**Ubqln4, Ubiquilin-4 in Rattus norvegicus**

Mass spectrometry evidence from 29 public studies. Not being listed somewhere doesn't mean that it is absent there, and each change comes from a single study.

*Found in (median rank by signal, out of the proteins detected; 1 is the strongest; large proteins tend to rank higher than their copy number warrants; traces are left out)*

- skeletal muscle | no. 890 of 3400 (1 study)
- spinal cord | no. 1800 of 7100 (1 study)
- cardiomyocytes | no. 1400 of 4000 (1 study)
- cerebellar white matter | no. 1800 of 4900 (1 study)
- PC12 cells | no. 1800 of 3900 (1 study)
- INS-1 cells | no. 2000 of 4600 (1 study)
- cerebellum molecular layer | no. 2300 of 5100 (1 study)
- thymus | no. 2000 of 3800 (1 study)
- submandibular gland | no. 2200 of 4700 (1 study)
- ovary | no. 1600 of 2400 (1 study)
- lung | no. 3000 of 7600 (2 studies, 1900 to 4100)
- left ventricle | no. 2700 of 5400 (1 study)
- right atrium | no. 2800 of 5700 (1 study)
- heart | no. 3000 of 6400 (3 studies, 3000 to 4000)
- left atrium | no. 2900 of 5600 (1 study)
- neurointermediate lobe of pituitary | no. 3300 of 7400 (2 studies, 2900 to 3800)
- astrocytes | no. 2400 of 3700 (1 study)
- right ventricle | no. 3000 of 5300 (1 study)
- hippocampus | no. 3700 of 8000 (3 studies, 2800 to 4400)
- spermatocytes | no. 2800 of 4300 (1 study)
- testis | no. 3200 of 5600 (1 study)
- cortical neurons | no. 3100 of 4700 (1 study)
- atrial cardiomyocytes | no. 3000 of 4400 (1 study)
- liver | no. 3200 of 4600 (3 studies, 2700 to 3600)
- NR8383 cells | no. 3600 of 6000 (1 study)
- kidney | no. 4200 of 7300 (3 studies, 2200 to 5000)
- INS-1E cells | no. 5300 of 10000 (1 study)
- bone marrow mesenchymal stromal cells | no. 5100 of 7300 (1 study)

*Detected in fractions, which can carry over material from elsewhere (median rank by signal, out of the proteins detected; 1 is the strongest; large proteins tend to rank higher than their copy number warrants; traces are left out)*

- INS-1E cells, nucleus | no. 2500 of 9300 (1 study)

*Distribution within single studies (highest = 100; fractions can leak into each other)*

- skeletal muscle 100, lung 37, kidney 32, testis 18
- fractions of INS-1E cells: nucleus 100, cytoplasm 76, whole 30, membranes 17

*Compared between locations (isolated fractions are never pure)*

- cytoplasm vs total lysate — Rattus norvegicus INS-1E cells — 2-fold higher (n=3)
- nucleus vs total lysate — Rattus norvegicus INS-1E cells — 3.2-fold higher (n=3)
- leg muscle vs kidney — Rattus norvegicus — 2.9-fold higher (n=4)
- testis vs kidney — Rattus norvegicus — 1.7-fold lower (n=4)